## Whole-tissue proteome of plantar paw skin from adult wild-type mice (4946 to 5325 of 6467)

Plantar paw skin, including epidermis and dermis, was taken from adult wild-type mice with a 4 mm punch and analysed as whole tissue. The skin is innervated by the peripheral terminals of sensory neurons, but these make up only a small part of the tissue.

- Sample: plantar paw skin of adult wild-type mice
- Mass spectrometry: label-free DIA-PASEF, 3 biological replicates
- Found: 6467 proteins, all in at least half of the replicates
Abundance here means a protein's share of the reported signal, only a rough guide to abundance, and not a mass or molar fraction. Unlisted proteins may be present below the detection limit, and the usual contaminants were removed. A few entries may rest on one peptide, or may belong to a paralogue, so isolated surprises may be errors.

gene	protein name	amount (ppm)
Pold2	DNA polymerase delta subunit 2	16
Rnf14	E3 ubiquitin-protein ligase RNF14	16
Itga1	Integrin alpha-1	16
Ankrd44	Serine/threonine-protein phosphatase 6 regulatory ankyrin repeat subunit B	16
Sh3gl3	Endophilin-A3	16
Ccdc186	Coiled-coil domain-containing protein 186	16
Nudt2	Bis(5'-nucleosyl)-tetraphosphatase [asymmetrical]	16
Sgca	Alpha-sarcoglycan	16
Slc25a22	Mitochondrial glutamate carrier 1	16
Iscu	Iron-sulfur cluster assembly enzyme ISCU	16
Prkca	Protein kinase C alpha type	16
Serinc5	Serine incorporator 5	16
Commd9	COMM domain-containing protein 9	16
Yif1a	Protein YIF1A	16
Pik3c2a	Phosphatidylinositol 4-phosphate 3-kinase C2 domain-containing subunit alpha	16
Nab1	NGFI-A-binding protein 1	16
Sephs2	Selenide, water dikinase 2	16
Sdad1	Protein SDA1 homolog	16
Thtpa	Thiamine-triphosphatase	16
Wdr37	WD repeat-containing protein 37	16
Dnajc17	DnaJ homolog subfamily C member 17	16
Mnat1	CDK-activating kinase assembly factor MAT1	16
Nmd3	60S ribosomal export protein NMD3	16
Lyz1	Lysozyme C-1	16
Mios	GATOR2 complex protein MIOS	16
Mkrn2	E3 ubiquitin-protein ligase makorin-2	16
Tubgcp2	Gamma-tubulin complex component 2	16
Arl5a	ADP-ribosylation factor-like protein 5A	16
Ints14	Integrator complex subunit 14	16
Itprip	Inositol 1,4,5-trisphosphate receptor-interacting protein	16
Hmcn1	Hemicentin-1	16
Junb	Transcription factor JunB	16
Efemp2	EGF-containing fibulin-like extracellular matrix protein 2	16
Uprt	Uracil phosphoribosyltransferase homolog	16
Slc22a4	Solute carrier family 22 member 4	16
Tyro3	Tyrosine-protein kinase receptor TYRO3	16
Tcap	Telethonin	16
Adam15	Disintegrin and metalloproteinase domain-containing protein 15	16
Camsap2	Calmodulin-regulated spectrin-associated protein 2	16
Tmem126b	Complex I assembly factor TMEM126B, mitochondrial	16
Nfkb2	Nuclear factor NF-kappa-B p100 subunit	16
Dxo	Decapping and exoribonuclease protein	16
Coq5	2-methoxy-6-polyprenyl-1,4-benzoquinol methylase, mitochondrial	16
R3hdm2	R3H domain-containing protein 2	16
Ppp1r10	Serine/threonine-protein phosphatase 1 regulatory subunit 10	16
Crlf3	Cytokine receptor-like factor 3	16
Anapc5	Anaphase-promoting complex subunit 5	16
Dnajc24	DnaJ homolog subfamily C member 24	16
Znf148	Zinc finger protein 148	16
Nhlrc3	NHL repeat-containing protein 3	16
Ctps2	CTP synthase 2	16
Neo1	Neogenin	16
Marveld1	MARVEL domain-containing protein 1	16
Mocs2		16
Elovl6	Very long chain fatty acid elongase 6	16
Alg10b	Dol-P-Glc:Glc(2)Man(9)GlcNAc(2)-PP-Dol alpha-1,2-glucosyltransferase	16
Rel	Proto-oncogene c-Rel	16
Mcmbp	Mini-chromosome maintenance complex-binding protein	16
Amdhd2	N-acetylglucosamine-6-phosphate deacetylase	16
Rnf2	E3 ubiquitin-protein ligase RING2	16
Rbm4	RNA-binding protein 4	16
Stx1a	Syntaxin-1A	16
Tmem126a	Transmembrane protein 126A	16
Abcb1b	ATP-dependent translocase ABCB1	16
Pam	Peptidyl-glycine alpha-amidating monooxygenase	16
Man1b1	Endoplasmic reticulum mannosyl-oligosaccharide 1,2-alpha-mannosidase	16
Itga2	Integrin alpha-2	16
Wdfy2	WD repeat and FYVE domain-containing protein 2	16
Yes1	Tyrosine-protein kinase Yes	16
Tapt1	Transmembrane anterior posterior transformation protein 1	16
Ids	Iduronate 2-sulfatase	16
Riox1	Ribosomal oxygenase 1	16
Pbxip1	Pre-B-cell leukemia transcription factor-interacting protein 1	16
Ganc	Neutral alpha-glucosidase C	16
Abhd4	(Lyso)-N-acylphosphatidylethanolamine lipase	16
Scaf8	SR-related and CTD-associated factor 8	16
Akr1d1	Aldo-keto reductase family 1 member D1	16
Aldh1b1	Aldehyde dehydrogenase X, mitochondrial	16
Rnf170	E3 ubiquitin-protein ligase RNF170	16
Phospho2	Pyridoxal phosphate phosphatase PHOSPHO2	16
Ipo13	Importin-13	16
Cyp2s1	Cytochrome P450 2S1	16
Clp1	Polyribonucleotide 5'-hydroxyl-kinase Clp1	16
Orc3	Origin recognition complex subunit 3	16
Rab4b	Ras-related protein Rab-4B	16
Arl15	ADP-ribosylation factor-like protein 15	16
mt-Co3	Cytochrome c oxidase subunit 3	16
Ncaph	Condensin complex subunit 2	16
Igf2bp2	Insulin-like growth factor 2 mRNA-binding protein 2	16
Rasa4	Ras GTPase-activating protein 4	15
Sh2b1	SH2B adapter protein 1	15
Atg2b	Autophagy-related protein 2 homolog B	15
Wdr70	WD repeat-containing protein 70	15
Aff4	AF4/FMR2 family member 4	15
Ncor2	Nuclear receptor corepressor 2	15
Kif3a	Kinesin-like protein KIF3A	15
Nfatc1	Nuclear factor of activated T-cells, cytoplasmic 1	15
Polr3c	DNA-directed RNA polymerase III subunit RPC3	15
Tor1aip2		15
Mfn2	Mitofusin-2	15
Anapc1	Anaphase-promoting complex subunit 1	15
Ube2j1	Ubiquitin-conjugating enzyme E2 J1	15
Guf1	Translation factor Guf1, mitochondrial	15
Mark4	MAP/microtubule affinity-regulating kinase 4	15
Prkd2	Serine/threonine-protein kinase D2	15
Tmem160	Transmembrane protein 160	15
Pxdn	Peroxidasin homolog	15
Gadd45gip1	Large ribosomal subunit protein mL64	15
Mix23	Protein MIX23	15
Ankmy2	Ankyrin repeat and MYND domain-containing protein 2	15
Elmod2	ELMO domain-containing protein 2	15
Tmem63b	Mechanosensitive cation channel TMEM63B	15
Tapbpl	Tapasin-related protein	15
Ifi30	Gamma-interferon-inducible lysosomal thiol reductase	15
Nipal2	NIPA-like protein 2	15
Trim7	E3 ubiquitin-protein ligase TRIM7	15
H2-Eb1		15
Vps8	Vacuolar protein sorting-associated protein 8 homolog	15
Sap30bp	SAP30-binding protein	15
Nop10	H/ACA ribonucleoprotein complex subunit 3	15
Cetn2	Centrin-2	15
Ndufa3	NADH dehydrogenase [ubiquinone] 1 alpha subcomplex subunit 3	15
Alkbh5	RNA demethylase ALKBH5	15
Foxo3	Forkhead box protein O3	15
Rrp36	Ribosomal RNA processing protein 36 homolog	15
Lrrc20	Leucine-rich repeat-containing protein 20	15
Dhdh	Trans-1,2-dihydrobenzene-1,2-diol dehydrogenase	15
Elf1	ETS-related transcription factor Elf-1	15
Uckl1	Uridine-cytidine kinase-like 1	15
Ddr1	Epithelial discoidin domain-containing receptor 1	15
Dhrs3	Short-chain dehydrogenase/reductase 3	15
Zhx2	Zinc fingers and homeoboxes protein 2	15
Gpx8	Probable glutathione peroxidase 8	15
Zc3h13	Zinc finger CCCH domain-containing protein 13	15
Fra10ac1	Protein FRA10AC1 homolog	15
Dapk1	Death-associated protein kinase 1	15
Virma	Protein virilizer homolog	15
Sars2	Serine--tRNA ligase, mitochondrial	15
Srp9	Signal recognition particle 9 kDa protein	15
Nr2e1	Nuclear receptor subfamily 2 group E member 1	15
Slc4a2	Anion exchange protein 2	15
Kdm5c	Lysine-specific demethylase 5C	15
Kct2	Keratinocyte-associated transmembrane protein 2	15
Tent4b	Terminal nucleotidyltransferase 4B	15
Slc26a2	Sulfate transporter	15
Daam2	Disheveled-associated activator of morphogenesis 2	15
Dock6	Dedicator of cytokinesis protein 6	15
Poglut2	Protein O-glucosyltransferase 2	15
Esyt3	Extended synaptotagmin-3	15
Rtf2	Replication termination factor 2	15
Cdkn2c	Cyclin-dependent kinase 4 inhibitor C	15
Selenon	Selenoprotein N	15
Capn7	Calpain-7	15
Nop9	Nucleolar protein 9	15
Fry	Protein furry homolog	15
Gm5571		15
Sfrp1	Secreted frizzled-related protein 1	15
Xirp1	Xin actin-binding repeat-containing protein 1	15
Cyth2	Cytohesin-2	15
Medag	Mesenteric estrogen-dependent adipogenesis protein	15
Akap9	A-kinase anchor protein 9	15
Ngef	Ephexin-1	15
Wfs1	Wolframin	15
Gga2	ADP-ribosylation factor-binding protein GGA2	15
Ptk6	Protein-tyrosine kinase 6	15
Hephl1	Ferroxidase HEPHL1	15
Bloc1s4	Biogenesis of lysosome-related organelles complex 1 subunit 4	15
Pnpla6	Patatin-like phospholipase domain-containing protein 6	15
Ehbp1l1	EH domain-binding protein 1-like protein 1	15
Bcan	Brevican core protein	15
Mbd3	Methyl-CpG-binding domain protein 3	15
Champ1	Chromosome alignment-maintaining phosphoprotein 1	15
F12	Coagulation factor XII	15
Gcsh	Glycine cleavage system H protein, mitochondrial	15
Spats2	Spermatogenesis-associated serine-rich protein 2	15
Cda	Cytidine deaminase	15
Riox2	Ribosomal oxygenase 2	15
Eogt	EGF domain-specific O-linked N-acetylglucosamine transferase	15
Pcif1	mRNA (2'-O-methyladenosine-N(6)-)-methyltransferase	15
Slc31a1	High affinity copper uptake protein 1	15
Znfx1	NFX1-type zinc finger-containing protein 1	15
Lgals8	Galectin-8	15
Afap1l2	Actin filament-associated protein 1-like 2	15
Hdac6	Protein deacetylase HDAC6	15
Polr1f	DNA-directed RNA polymerase I subunit RPA43	15
Malt1	Mucosa-associated lymphoid tissue lymphoma translocation protein 1 homolog	15
Tprn	Taperin	15
Vcam1	Vascular cell adhesion protein 1	15
Cstf1	Cleavage stimulation factor subunit 1	15
Wdr6	tRNA (34-2'-O)-methyltransferase regulator WDR6	15
Tlcd1	TLC domain-containing protein 1	15
Ephx2	Bifunctional epoxide hydrolase 2	15
Pxk	PX domain-containing protein kinase-like protein	15
Elp5	Elongator complex protein 5	15
Stk19		15
Trarg1	Trafficking regulator of GLUT4 1	15
Qsox2	Sulfhydryl oxidase 2	15
Limk2	LIM domain kinase 2	15
Efs	Embryonal Fyn-associated substrate	15
Mrpl57	Large ribosomal subunit protein mL63	15
Coro2a	Coronin-2A	15
Trpv2	Transient receptor potential cation channel subfamily V member 2	15
Heph	Hephaestin	15
Abcb8	Mitochondrial potassium channel ATP-binding subunit	15
Mrpl49	Large ribosomal subunit protein mL49	15
H2-K1		15
Polr1g	DNA-directed RNA polymerase I subunit RPA34	15
Ubl7	Ubiquitin-like protein 7	15
Lsr	Lipolysis-stimulated lipoprotein receptor	15
Ell	RNA polymerase II elongation factor ELL	15
Sh3bgr	SH3 domain-binding glutamic acid-rich protein	15
Ttl	Tubulin--tyrosine ligase	15
Brat1	Integrator complex assembly factor BRAT1	15
Dtx2	Probable E3 ubiquitin-protein ligase DTX2	15
Tgfbr3	Transforming growth factor beta receptor type 3	15
Armcx3	Armadillo repeat-containing X-linked protein 3	15
Ift27	Intraflagellar transport protein 27 homolog	15
Nudt19	Acyl-coenzyme A diphosphatase NUDT19	15
Srek1	Splicing regulatory glutamine/lysine-rich protein 1	15
Ncs1	Neuronal calcium sensor 1	15
Zfyve16	Zinc finger FYVE domain-containing protein 16	15
Mrps36		15
Ctdspl	CTD small phosphatase-like protein	15
Meaf6	Chromatin modification-related protein MEAF6	15
Nmi	N-myc-interactor	14
Mib1	E3 ubiquitin-protein ligase MIB1	14
Hgh1	Protein HGH1 homolog	14
Rab34	Ras-related protein Rab-34	14
Limch1	LIM and calponin homology domains-containing protein 1	14
Arl6	ADP-ribosylation factor-like protein 6	14
Rrm2b	Ribonucleoside-diphosphate reductase subunit M2 B	14
Mrpl1	Large ribosomal subunit protein uL1m	14
Leprotl1	Leptin receptor overlapping transcript-like 1	14
Kxd1	KxDL motif-containing protein 1	14
Bdh2	Dehydrogenase/reductase SDR family member 6	14
Rell1	RELT-like protein 1	14
Apobr	Apolipoprotein B receptor	14
Scly	Selenocysteine lyase	14
Bcl11b	B-cell lymphoma/leukemia 11B	14
Mrpl10	Large ribosomal subunit protein uL10m	14
Mlst8	Target of rapamycin complex subunit LST8	14
Napsa	Napsin-A	14
Kctd3	BTB/POZ domain-containing protein KCTD3	14
Pip4p2	Type 2 phosphatidylinositol 4,5-bisphosphate 4-phosphatase	14
Snx33	Sorting nexin-33	14
Cbwd1		14
Nfya	Nuclear transcription factor Y subunit alpha	14
Kdm3b	Lysine-specific demethylase 3B	14
Atf7	Cyclic AMP-dependent transcription factor ATF-7	14
Fig4	Polyphosphoinositide phosphatase	14
Plek	Pleckstrin	14
Rcan1	Calcipressin-1	14
Ndufa1	NADH dehydrogenase [ubiquinone] 1 alpha subcomplex subunit 1	14
Alg14	UDP-N-acetylglucosamine transferase subunit ALG14	14
Mrpl14	Large ribosomal subunit protein uL14m	14
Pglyrp2	N-acetylmuramoyl-L-alanine amidase	14
Parp9	Protein mono-ADP-ribosyltransferase PARP9	14
Gle1	mRNA export factor GLE1	14
Acot6	Acyl-coenzyme A thioesterase 6	14
Mff	Mitochondrial fission factor	14
Camkv	CaM kinase-like vesicle-associated protein	14
Gcc1	GRIP and coiled-coil domain-containing protein 1	14
Ate1	Arginyl-tRNA--protein transferase 1	14
Calhm4	Calcium homeostasis modulator protein 4	14
Sh3bp5l	SH3 domain-binding protein 5-like	14
Epha1	Ephrin type-A receptor 1	14
Scube2	Signal peptide, CUB and EGF-like domain-containing protein 2	14
Med20	Mediator of RNA polymerase II transcription subunit 20	14
Edem3	ER degradation-enhancing alpha-mannosidase-like protein 3	14
Arrdc1	Arrestin domain-containing protein 1	14
Ankrd28	Serine/threonine-protein phosphatase 6 regulatory ankyrin repeat subunit A	14
Grhl2	Grainyhead-like protein 2 homolog	14
Ahr		14
Jund	Transcription factor JunD	14
Vsig10l	V-set and immunoglobulin domain-containing protein 10-like	14
Fosl2	Fos-related antigen 2	14
Gdpd1	Lysophospholipase D GDPD1	14
Mme	Neprilysin	14
Ubash3b	Ubiquitin-associated and SH3 domain-containing protein B	14
Cyth1	Cytohesin-1	14
Sfrp4	Secreted frizzled-related sequence protein 4	14
Pank4	4'-phosphopantetheine phosphatase	14
Agps	Alkyldihydroxyacetonephosphate synthase, peroxisomal	14
Trim16	Tripartite motif-containing protein 16	14
Nedd1	Protein NEDD1	14
Tbcel	Tubulin-specific chaperone cofactor E-like protein	14
Hoga1	4-hydroxy-2-oxoglutarate aldolase, mitochondrial	14
Emc9	ER membrane protein complex subunit 9	14
Rcsd1	CapZ-interacting protein	14
Card19	Caspase recruitment domain-containing protein 19	14
Dnaaf9	Dynein axonemal assembly factor 9	14
Sigmar1	Sigma non-opioid intracellular receptor 1	14
Nadk2	NAD kinase 2, mitochondrial	14
Llph	Protein LLP homolog	14
Bckdk	Branched-chain alpha-ketoacid dehydrogenase kinase	14
Qpctl	Glutaminyl-peptide cyclotransferase-like protein	14
Phax	Phosphorylated adapter RNA export protein	14
Gpm6b	Neuronal membrane glycoprotein M6-b	14
Slc39a6	Zinc transporter ZIP6	14
Cdc42bpa	Serine/threonine-protein kinase MRCK alpha	14
Ercc2	General transcription and DNA repair factor IIH helicase subunit XPD	14
Katna1	Katanin p60 ATPase-containing subunit A1	14
Ddx51	ATP-dependent RNA helicase DDX51	14
Gad2	Glutamate decarboxylase 2	14
Fitm1	Fat storage-inducing transmembrane protein 1	14
Morf4l1	Mortality factor 4-like protein 1	14
Casq2	Calsequestrin-2	14
Aup1	Lipid droplet-regulating VLDL assembly factor AUP1	14
Rhot2	Mitochondrial Rho GTPase 2	14
Msrb3	Methionine-R-sulfoxide reductase B3, mitochondrial	14
Rassf2	Ras association domain-containing protein 2	14
Ptpn9	Tyrosine-protein phosphatase non-receptor type 9	14
Cdk4	Cyclin-dependent kinase 4	14
Slc36a1	Proton-coupled amino acid transporter 1	14
Abhd10	Palmitoyl-protein thioesterase ABHD10, mitochondrial	14
Uhrf1bp1l		14
Il6st	Interleukin-6 receptor subunit beta	14
Rexo4	RNA exonuclease 4	14
Cpne6	Copine-6	14
Vps37c	Vacuolar protein sorting-associated protein 37C	14
Tor1a	Torsin-1A	14
Fbxo28	F-box only protein 28	14
Arfgap3	ADP-ribosylation factor GTPase-activating protein 3	14
Sult1a1	Sulfotransferase 1A1	14
Bod1l	Biorientation of chromosomes in cell division protein 1-like 1	14
Brd4	Bromodomain-containing protein 4	14
Cilp	Cartilage intermediate layer protein 1	14
Akap10	A-kinase anchor protein 10, mitochondrial	14
Uvrag	UV radiation resistance-associated protein	14
Cdc27	Cell division cycle protein 27 homolog	14
Abca6/Abca9	ATP-binding cassette sub-family A member 6	14
Uck2	Uridine-cytidine kinase 2	14
Dmap1	DNA methyltransferase 1-associated protein 1	14
Irf2bpl	Probable E3 ubiquitin-protein ligase IRF2BPL	14
Stat5b	Signal transducer and activator of transcription 5B	14
Rgp1	RAB6A-GEF complex partner protein 2	14
Dbndd2	Dysbindin domain-containing protein 2	14
Adgrg1	Adhesion G-protein coupled receptor G1	14
Brcc3	Lys-63-specific deubiquitinase BRCC36	14
Ctdsp1	Carboxy-terminal domain RNA polymerase II polypeptide A small phosphatase 1	14
Lpar1	Lysophosphatidic acid receptor 1	14
C1d	Nuclear nucleic acid-binding protein C1D	14
Syf2	Pre-mRNA-splicing factor SYF2	14
Gde1	Glycerophosphodiester phosphodiesterase 1	14
Uqcc1	Ubiquinol-cytochrome c reductase complex assembly factor 1	14
Abhd17c	Alpha/beta hydrolase domain-containing protein 17C	14
Brd2	Bromodomain-containing protein 2	14
Cntnap1	Contactin-associated protein 1	14
Telo2	Telomere length regulation protein TEL2 homolog	14
Strbp	Spermatid perinuclear RNA-binding protein	14
Serpine2	Glia-derived nexin	14
Tex2	Testis-expressed protein 2	14
Nipal4	Magnesium transporter NIPA4	14
Pank2	Pantothenate kinase 2, mitochondrial	14
Med17	Mediator of RNA polymerase II transcription subunit 17	14
Galnt3	Polypeptide N-acetylgalactosaminyltransferase 3	13
Neu2	Sialidase-2	13
Prkacb	cAMP-dependent protein kinase catalytic subunit beta	13
Chkb	Choline/ethanolamine kinase	13
Clpb	Mitochondrial disaggregase	13
Trub1	Pseudouridylate synthase TRUB1	13
Qtrt2	Queuine tRNA-ribosyltransferase accessory subunit 2	13
Rabep1	Rab GTPase-binding effector protein 1	13
Pf4	Platelet factor 4	13
Col6a5	Collagen alpha-5(VI) chain	13
Fhod1	FH1/FH2 domain-containing protein 1	13
Asap1	Arf-GAP with SH3 domain, ANK repeat and PH domain-containing protein 1	13
Ccnl1	Cyclin-L1	13
Pard6a/Pard6b/Pard6g	Partitioning defective 6 homolog alpha	13
Rbm34	RNA-binding protein 34	13
Erbb3	Receptor tyrosine-protein kinase erbB-3	13
Tab2	TGF-beta-activated kinase 1 and MAP3K7-binding protein 2	13
Tango6	Transport and Golgi organization protein 6 homolog	13
Mthfs	5-formyltetrahydrofolate cyclo-ligase	13
Gtf2a1	Transcription initiation factor IIA subunit 1	13
Ercc4	DNA repair endonuclease XPF	13
Retreg2	Reticulophagy regulator 2	13
Lratd1	Protein LRATD1	13
Spin1	Spindlin-1	13
Rnf121	E3 ubiquitin ligase Rnf121	13